**ENSRNOG00000062976 – Ig-like domain-containing protein in Rattus norvegicus [F1LYU3]**

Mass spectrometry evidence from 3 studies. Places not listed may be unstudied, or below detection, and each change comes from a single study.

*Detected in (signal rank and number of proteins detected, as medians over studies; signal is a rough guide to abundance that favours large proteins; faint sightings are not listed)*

* bronchoalveolar lavage fluid  #720 of 1100 (1 study)

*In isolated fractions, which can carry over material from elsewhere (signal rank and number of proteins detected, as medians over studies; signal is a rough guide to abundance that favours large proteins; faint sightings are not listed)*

* liver, microsomes  #840 of 5400 (1 study)

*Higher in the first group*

* lung tissue of rats | 3 h after oleic acid vs before treatment | 5.1-fold (n=3)
* lung tissue of rats | 6 h after oleic acid vs before treatment | 8.7-fold (n=3)
* lung tissue of rats | 24 h after oleic acid vs before treatment | 6.7-fold (n=3)